== Neurospora crassa msp-45, Mitochondrial escape protein 2 ==

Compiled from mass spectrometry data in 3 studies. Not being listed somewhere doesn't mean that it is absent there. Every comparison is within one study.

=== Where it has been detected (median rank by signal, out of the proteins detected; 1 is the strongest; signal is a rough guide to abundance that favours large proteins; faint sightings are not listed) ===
* mycelium: #520 of 3600 (1 study)
* cultured cells: #1300 of 3200 (2 studies, 1200 to 1400)
* conidia: #1400 of 3600 (1 study)